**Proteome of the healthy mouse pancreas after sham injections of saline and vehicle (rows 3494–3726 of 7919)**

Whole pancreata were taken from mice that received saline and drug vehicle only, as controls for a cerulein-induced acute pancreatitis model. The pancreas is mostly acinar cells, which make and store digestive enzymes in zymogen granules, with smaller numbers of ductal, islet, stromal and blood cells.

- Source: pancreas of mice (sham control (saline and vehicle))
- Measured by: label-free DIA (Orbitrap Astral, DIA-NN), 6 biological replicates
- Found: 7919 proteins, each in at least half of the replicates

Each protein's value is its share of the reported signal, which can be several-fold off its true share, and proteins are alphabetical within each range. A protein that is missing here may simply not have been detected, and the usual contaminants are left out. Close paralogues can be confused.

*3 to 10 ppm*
- Mth938 domain-containing protein (Aamdc)
- 4-aminobutyrate aminotransferase, mitochondrial (Abat)
- Multidrug resistance-associated protein 1 (Abcc1)
- Actin-binding LIM protein 1 (Ablim1)
- Acyl-CoA dehydrogenase family member 11 (Acad11)
- Arf-GAP with coiled-coil, ANK repeat and PH domain-containing protein 2 (Acap2)
- Angiotensin-converting enzyme 2 (Ace2)
- Chitobiosyldiphosphodolichol beta-mannosyltransferase (Alg1)
- Dolichyl pyrophosphate Glc1Man9GlcNAc2 alpha-1,3-glucosyltransferase (Alg8)
- Alpha-ketoglutarate-dependent dioxygenase alkB homolog 3 (Alkbh3)
- Angiogenin (Ang)
- Annexin A9 (Anxa9)
- Serum amyloid P-component (Apcs)
- Apolipoprotein B-100 (Apob)
- Rho GTPase-activating protein 18 (Arhgap18)
- ATP synthase mitochondrial F1 complex assembly factor 1 (Atpaf1)
- Zinc-alpha-2-glycoprotein (Azgp1)
- Bromodomain adjacent to zinc finger domain protein 2A (Baz2a)
- Basal cell adhesion molecule (Bcam)
- BLOC-1-related complex subunit 5 (Borcs5)
- BRCA1-associated protein (Brap)
- Bromodomain-containing protein 4 (Brd4)
- BRO1 domain-containing protein BROX (Brox)
- B box and SPRY domain-containing protein (Bspry)
- Bone marrow stromal antigen 2 (Bst2)
- Complement C5 (C5)
- Complement component C8 alpha chain (C8a)
- Complement component C8 gamma chain (C8g)
- Calcium-dependent secretion activator 2 (Cadps2)
- E3 ubiquitin-protein ligase Hakai (Cbll1)
- Mitochondrial potassium channel (Ccdc51)
- Ubiquitin-conjugating enzyme E2 R1 (Cdc34)
- Centrosomal protein of 131 kDa (Cep131)
- Chitinase-like protein 3 (Chil3)
- Anamorsin (Ciapin1)
- Claudin-7 (Cldn7)
- Chloride intracellular channel protein 6 (Clic6)
- Putative lipid scramblase CLPTM1 (Clptm1)
- COX assembly mitochondrial protein homolog (Cmc1)
- CCR4-NOT transcription complex subunit 2 (Cnot2)
- CCR4-NOT transcription complex subunit 3 (Cnot3)
- Cytochrome c oxidase assembly factor 6 homolog (Coa6)
- Cytochrome c oxidase assembly factor 7 (Coa7)
- COMM domain-containing protein 1 (Commd1)
- COP9 signalosome complex subunit 7b (Cops7b)
- Ubiquinone biosynthesis protein COQ4 homolog, mitochondrial (Coq4)
- 2-methoxy-6-polyprenyl-1,4-benzoquinol methylase, mitochondrial (Coq5)
- Quinone oxidoreductase-like protein 1 (Cryzl1)
- Chymotrypsin-C (Ctrc)
- Cathepsin F (Ctsf)
- Disabled homolog 2 (Dab2)
- DDB1- and CUL4-associated factor 11 (Dcaf11)
- Dynactin subunit 5 (Dctn5)
- Dynactin subunit 6 (Dctn6)
- Dihydroorotate dehydrogenase (quinone), mitochondrial (Dhodh)
- Short-chain dehydrogenase/reductase 3 (Dhrs3)
- DnaJ homolog subfamily B member 2 (Dnajb2)
- DnaJ homolog subfamily B member 4 (Dnajb4)
- DnaJ homolog subfamily C member 12 (Dnajc12)
- Dynamin-3 (Dnm3)
- 5-hydroxymethyl-dUMP N-hydrolase (Dnph1)
- Dedicator of cytokinesis protein 7 (Dock7)
- Dihydropyrimidinase-related protein 3 (Dpysl3)
- Dual serine/threonine and tyrosine protein kinase (Dstyk)
- Dysbindin (Dtnbp1)
- tRNA-dihydrouridine(47) synthase [NAD(P)(+)]-like (Dus3l)
- EEF1A lysine methyltransferase 1 (Eef1akmt1)
- Eukaryotic elongation factor 2 kinase (Eef2k)
- Protein EFR3 homolog A (Efr3a)
- Eukaryotic translation initiation factor 1b (Eif1b)
- Eukaryotic translation initiation factor 2-alpha kinase 3 (Eif2ak3)
- EARP and GARP complex-interacting protein 1 (Eipr1)
- Very long chain fatty acid elongase 1 (Elovl1)
- Elongator complex protein 2 (Elp2)
- Elongator complex protein 3 (Elp3)
- Epithelial membrane protein 2 (Emp2)
- Band 4.1-like protein 2 (Epb41l2)
- Erlin-2 (Erlin2)
- Protein FAM117A (Fam117a)
- Protein FAM210B, mitochondrial (Fam210b)
- FERM, ARHGEF and pleckstrin domain-containing protein 1 (Farp1)
- F-box only protein 22 (Fbxo22)
- Fermitin family homolog 3 (Fermt3)
- FK506-binding protein 15 (Fkbp15)
- Protein farnesyltransferase/geranylgeranyltransferase type-1 subunit alpha (Fnta)
- Alpha-ketoglutarate-dependent dioxygenase FTO (Fto)
- RNA-binding protein FXR2 (Fxr2)
- Glutathione hydrolase 5 proenzyme (Ggt5)
- Glycosylated lysosomal membrane protein (Glmp)
- UDP-N-acetylglucosamine transferase subunit ALG13 (Glt28d2)
- Glia maturation factor gamma (Gmfg)
- Phosphatidylinositol-glycan-specific phospholipase D (Gpld1)
- Integral membrane protein GPR180 (Gpr180)
- GRAM domain-containing protein 2B (Gramd2b)
- Glutamate-rich WD repeat-containing protein 1 (Grwd1)
- HCLS1-binding protein 3 (Hs1bp3)
- Heparan sulfate 2-O-sulfotransferase 1 (Hs2st1)
- Heat shock 70 kDa protein 12B (Hspa12b)
- Heat shock protein beta-8 (Hspb8)
- Inhibitor of Bruton tyrosine kinase (Ibtk)
- Intercellular adhesion molecule 2 (Icam2)
- Immunoglobulin heavy constant gamma 2B (Ighg2b)
- Inositol polyphosphate-4-phosphatase type I A (Inpp4a)
- Interleukin-1 receptor-associated kinase 1 (Irak1)
- E3 ubiquitin-protein ligase Itchy (Itch)
- T-cell immunomodulatory protein (Itfg1)
- ER lumen protein-retaining receptor 3 (Kdelr3)
- DNA/RNA-binding protein KIN17 (Kin)
- Laminin subunit alpha-1 (Lama1)
- Galectin-12 (Lgals12)
- Galectin-3-binding protein (Lgals3bp)
- LRAT domain containing 1 (Lratd2)
- Leucine-rich repeat-containing protein 40 (Lrrc40)
- Protein LSM14 homolog B (Lsm14b)
- U6 snRNA-associated Sm-like protein LSm7 (Lsm7)
- Lymphocyte antigen 6C1 (Ly6c1)
- Protein MAL2 (Mal2)
- Beta-mannosidase (Manba)
- Mitogen-activated protein kinase kinase kinase 3 (Map3k3)
- MAPK regulated corepressor interacting protein 2 (Mcrip2)
- Mitofusin-1 (Mfn1)
- Alpha-1,3-mannosyl-glycoprotein 2-beta-N-acetylglucosaminyltransferase (Mgat1)
- E3 ubiquitin-protein ligase Midline-1 (Mid1)
- E3 ubiquitin-protein ligase makorin-2 (Mkrn2)
- Motile sperm domain-containing protein 2 (Mospd2)
- Large ribosomal subunit protein bL28m (Mrpl28)
- Small ribosomal subunit protein uS11m (Mrps11)
- Small ribosomal subunit protein uS15m (Mrps15)
- 5-formyltetrahydrofolate cyclo-ligase (Mthfsl)
- Myotubularin (Mtm1)
- Methionine synthase (Mtr)
- Protein MTSS 1 (Mtss1)
- Myosin light chain kinase, smooth muscle (Mylk)
- Arylamine N-acetyltransferase 2 (Nat2)
- Nuclear receptor coactivator 2 (Ncoa2)
- Nuclear distribution protein nudE-like 1 (Ndel1)
- Complex I intermediate-associated protein 30, mitochondrial (Ndufaf1)
- H/ACA ribonucleoprotein complex subunit 3 (Nop10)
- Iron-sulfur cluster transfer protein NUBPL (Nubpl)
- Nuclear pore complex protein Nup50 (Nup50)
- Inositol polyphosphate 5-phosphatase OCRL (Ocrl)
- OTU domain-containing protein 3 (Otud3)
- Polyadenylate-binding protein-interacting protein 1 (Paip1)
- Protein PALS2 (Pals2)
- Protein mono-ADP-ribosyltransferase PARP16 (Parp16)
- Platelet factor 4 (Pf4)
- GPI inositol-deacylase (Pgap1)
- Pleckstrin homology-like domain family B member 1 (Phldb1)
- Phosphatidylinositol 4-kinase type 2-beta (Pi4k2b)
- Phosphatidylinositol 5-phosphate 4-kinase type-2 gamma (Pip4k2c)
- 1-phosphatidylinositol 4,5-bisphosphate phosphodiesterase beta-1 (Plcb1)
- Pleckstrin homology domain-containing family A member 1 (Plekha1)
- Pleiotropic regulator 1 (Plrg1)
- DNA-directed RNA polymerases I and III subunit RPAC1 (Polr1c)
- Inositol hexakisphosphate and diphosphoinositol-pentakisphosphate kinase 2 (Ppip5k2)
- Protein phosphatase 1F (Ppm1f)
- Protein phosphatase inhibitor 2 (Ppp1r2)
- 5'-AMP-activated protein kinase catalytic subunit alpha-1 (Prkaa1)
- Interferon-inducible double-stranded RNA-dependent protein kinase activator A (Prkra)
- U4/U6 small nuclear ribonucleoprotein Prp3 (Prpf3)
- Peripherin (Prph)
- 26S proteasome non-ATPase regulatory subunit 10 (Psmd10)
- Prostaglandin reductase 1 (Ptgr1)
- Poliovirus receptor (Pvr)
- R3H and coiled-coil domain-containing protein 1 (R3hcc1)
- Rab3 GTPase-activating protein catalytic subunit (Rab3gap1)
- Pre-mRNA-splicing factor RBM22 (Rbm22)
- RNA-binding protein 26 (Rbm26)
- Retinol-binding protein 1 (Rbp1)
- Reticulocalbin-1 (Rcn1)
- Reticulophagy regulator 1 (Retreg1)
- Ribonuclease T2-A (Rnaset2a/Rnaset2b)
- Rho-associated protein kinase 2 (Rock2)
- Ribosome biogenesis regulatory protein homolog (Rrs1)
- Secretogranin-2 (Scg2)
- SCY1-like protein 2 (Scyl2)
- Protein transport protein Sec16B (Sec16b)
- Semaphorin-3C (Sema3c)
- Sideroflexin-5 (Sfxn5)
- Small glutamine-rich tetratricopeptide repeat-containing protein alpha (Sgta)
- Serine/threonine-protein kinase SIK3 (Sik3)
- Solute carrier family 12 member 2 (Slc12a2)
- Monocarboxylate transporter 1 (Slc16a1)
- Adenosine 3'-phospho 5'-phosphosulfate transporter 1 (Slc35b2)
- Solute carrier family 41 member 1 (Slc41a1)
- Anion exchange protein 2 (Slc4a2)
- Solute carrier family 66 member 2 (Slc66a2)
- SWI/SNF-related matrix-associated actin-dependent regulator of chromatin subfamily A member 2 (Smarca2)
- SWI/SNF-related matrix-associated actin-dependent regulator of chromatin subfamily B member 1 (Smarcb1)
- SWI/SNF-related matrix-associated actin-dependent regulator of chromatin subfamily E member 1 (Smarce1)
- Sphingomyelin phosphodiesterase 4 (Smpd4)
- Sorting nexin-15 (Snx15)
- Sorting nexin-33 (Snx33)
- C-Jun-amino-terminal kinase-interacting protein 4 (Spag9)
- Signal transducer and activator of transcription 1 (Stat1)
- Signal transducer and activator of transcription 5A (Stat5a)
- Metalloreductase STEAP3 (Steap3)
- Stomatin (Stom)
- Syntaxin-binding protein 5 (Stxbp5)
- Transcription elongation factor SPT6 (Supt6h)
- Synaptojanin-2 (Synj2)
- Synergin gamma (Synrg)
- Serine/threonine-protein kinase TAO3 (Taok3)
- TBC1 domain family member 24 (Tbc1d24)
- TBC1 domain family member 4 (Tbc1d4)
- Tubulin-specific chaperone C (Tbcc)
- L-threonine aldolase (Tha1)
- Cytotoxic granule associated RNA binding protein TIA1 (Tia1)
- Cell cycle control protein 50B (Tmem30b)
- Trimeric intracellular cation channel type B (Tmem38b)
- Tumor necrosis factor alpha-induced protein 8-like protein 2 (Tnfaip8l2)
- Mitochondrial import receptor subunit TOM7 homolog (Tomm7)
- Torsin-1A (Tor1a)
- Tumor protein p63-regulated gene 1-like protein (Tprg1l)
- Trafficking protein particle complex subunit 12 (Trappc12)
- Trafficking protein particle complex subunit 2-like protein (Trappc2l)
- Trafficking protein particle complex subunit 9 (Trappc9)
- Tetraspanin-31 (Tspan31)
- U5 small nuclear ribonucleoprotein TSSC4 (Tssc4)
- URB2 ribosome biogenesis 2 homolog (S. cerevisiae) (Urb2)
- U3 small nucleolar RNA-associated protein 25 homolog (Utp25)
- Vesicle-associated membrane protein 2 (Vamp2)
- Vacuolar protein sorting-associated protein 8 homolog (Vps8)
- von Willebrand factor A domain-containing protein 1 (Vwa1)
- Wings apart-like protein homolog (Wapl)
- Protein Wiz (Wiz)
- YEATS domain-containing protein 4 (Yeats4)
- Threonylcarbamoyl-AMP synthase (Yrdc)
- 3'-5' RNA helicase YTHDC2 (Ythdc2)
- Palmitoyltransferase ZDHHC5 (Zdhhc5)
- Palmitoyltransferase ZDHHC6 (Zdhhc6)
- Zinc finger matrin-type protein 2 (Zmat2)
- Zinc finger protein 330 (Znf330)